== Rnf41 (E3 ubiquitin-protein ligase NRDP1), Mus musculus ==

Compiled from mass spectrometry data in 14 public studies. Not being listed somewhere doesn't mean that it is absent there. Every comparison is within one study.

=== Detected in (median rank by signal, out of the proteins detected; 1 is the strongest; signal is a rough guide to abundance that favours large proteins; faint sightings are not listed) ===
cerebral cortex — no. 3700 of 6300 (1 study)
hepatoma cells — no. 4400 of 8600 (1 study)
primary neurons — no. 5400 of 9200 (1 study)
hippocampal neurons — no. 5200 of 8000 (1 study)
IMG microglial cells — no. 5300 of 7700 (2 studies, 5100 to 5400)
striatum — no. 5700 of 8800 (1 study)

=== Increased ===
Compound 27 Elovl1 inhibitor (5 days) vs vehicle, in cytoplasmic fraction of bone marrow cells from INR leukemic mice co-cultured with bone marrow endothelial cells: 1.6x (n=3)
6-AN/Cys@ZIF-8 (24 h) vs untreated, in mouse Hepa1-6 hepatoma cells: 1.5x (n=4)

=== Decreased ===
wild-type C. rodentium-attached cells (6 dpi) vs uninfected, in EpCAM+ colonic epithelial cells sorted from distal colon of C57BL/6 mice: 1.5x (n=3)
CRM12 C. rodentium-attached cells (6 dpi) vs uninfected, in EpCAM+ colonic epithelial cells sorted from distal colon of C57BL/6 mice: 1.6x (n=3)
CYLD-deficient vs wild-type, day 4 of reprogramming, in mouse embryonic fibroblasts and early iPSC colonies during reprogramming with Yamanaka factors: 1.6x (n=3)
Ndufs4 knockout vs non-targeting control, in allograft tumors of mouse melanoma cells grown in C57BL/6 mice: 1.4x (n=4)

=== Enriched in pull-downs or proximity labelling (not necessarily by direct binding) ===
APEX2-CDK3 proximity labeling vs control AAV, in biotin-phenol proximity-labeled streptavidin pull-downs from AAV-infected primary mouse cortical neurons: 3.3x (n=3)
Avi-PLEKHS1 pull-down vs untagged control pull-down, Pten wild type, in streptavidin pull-downs from prostate of mice: 2.6x (n=2)